Title: FBXL3 (F-box/LRR-repeat protein 3) in Homo sapiens

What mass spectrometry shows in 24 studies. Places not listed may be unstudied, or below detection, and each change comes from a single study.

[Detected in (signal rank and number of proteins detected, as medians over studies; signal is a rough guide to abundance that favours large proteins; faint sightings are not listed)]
- IMR-90 cells — rank 3800 of 7500 (1 study)
- LS180 cells — rank 5000 of 11000 (1 study)
- MEG-01 cells — rank 4400 of 7400 (1 study)
- HEK293 cells — rank 5400 of 9800 (2 studies, 5200 to 5600)
- HEK293T cells — rank 5000 of 8500 (3 studies, 4800 to 5700)
- LPS141 cells — rank 5100 of 8200 (1 study)
- SK-MEL-147 cells — rank 5300 of 8000 (1 study)
- NALM-6 cells — rank 5500 of 8100 (1 study)
- Flp-In T-REx 293 cells — rank 5800 of 8300 (1 study)

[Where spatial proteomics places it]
- nucleus — NCI-H1568 cells, NCI-H1975 cells, NCI-H2009 cells
- cytosol, including cytoskeleton — HCC827 cells, NCI-H322 cells, U251 cells

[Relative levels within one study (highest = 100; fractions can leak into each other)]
- CAL-51 cells 100, BT-20 cells 87, MCF7 cells 87, HCC1419 cells 76, down to HCC38 cells 47

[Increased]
- human HEK293T cells; MLN4924 (2 µM, 24 h) vs DMSO: 2.4-fold (n=3)
- H9 human embryonic stem cells differentiating into induced neurons by NGN2 induction; day 1 vs day 0 of neuronal differentiation: 1.4-fold (n=2)
- H9 human embryonic stem cells differentiating into induced neurons by NGN2 induction; day 2 vs day 0 of neuronal differentiation: 1.7-fold (n=2)
- H9 human embryonic stem cells differentiating into induced neurons by NGN2 induction; day 4 vs day 0 of neuronal differentiation: 1.4-fold (n=2)
- H9 human embryonic stem cells differentiating into induced neurons by NGN2 induction; day 6 vs day 0 of neuronal differentiation: 1.4-fold (n=2); this study has 3 more such comparisons
- human SEM B-cell acute lymphoblastic leukemia cells carrying an auxin-inducible degron on CTCF; CTCF degradation by IAA (48 h) vs untreated: 1.4-fold (n=3)

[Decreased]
- primary B cells isolated from human peripheral blood and cultured; EBV infection (2 days) vs uninfected: 1.5-fold (n=3)
- primary B cells isolated from human peripheral blood and cultured; EBV infection (4 days) vs uninfected: 1.4-fold (n=3)
- primary B cells isolated from human peripheral blood and cultured; EBV infection (7 days) vs uninfected: 1.8-fold (n=3)
- primary B cells isolated from human peripheral blood and cultured; EBV infection (14 days) vs uninfected: 2-fold (n=3)
- primary B cells isolated from human peripheral blood and cultured; EBV infection (28 days) vs uninfected: 2.1-fold (n=3)
- human HCT-116 colon cancer cells; CB093 (24 h) vs DMSO: 3.2-fold (n=4)
- proliferative early-passage human IMR90 lung fibroblasts; DMAG-17 (3 days) vs untreated: quantified only in untreated (n=3)
- human IMR90 lung fibroblasts; replicative senescence vs proliferative cells: 1.6-fold (n=4)
- human MDA-MB-231 breast cancer cells; palbociclib (7 days) vs DMSO, in serum-containing medium: 1.6-fold (n=2)
- human MDA-MB-231 breast cancer cells; palbociclib (7 days) vs DMSO, serum-free medium for the last 24 h: 1.4-fold (n=3)
- human NCI-H1944 lung adenocarcinoma cells; IFN-γ (24 h) vs no IFN-γ, both with PTP4A1 siRNA: 1.4-fold (n=3)
- human PC3 cells; compound T (48 h) vs DMSO: 2-fold (n=3)
- human SH-SY5Y neuroblastoma cells; differentiation for 10 days vs undifferentiated, wild type: quantified only in WT undifferentiated (n=3)

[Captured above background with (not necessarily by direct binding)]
- anti-FLAG pull-downs from human HEK293T cells; FLAG-SCRIB pull-down vs control pull-down: quantified only in SCRIB bait (n=9)
- streptavidin pull-downs of biotinylated proteins from human RKO cells expressing TurboID-TRIM52 vs streptavidin pull-downs of biotinylated proteins from human RKO cells expressing TurboID-EGFP; TurboID-TRIM52 pull-down vs TurboID-EGFP pull-down, both with epoxomicin: 7.6-fold (n=3)

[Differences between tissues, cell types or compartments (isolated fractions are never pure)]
- Homo sapiens CD4+ T cells; membrane/organelle fraction vs cytosol, resting cells: 1.5-fold lower (n=3)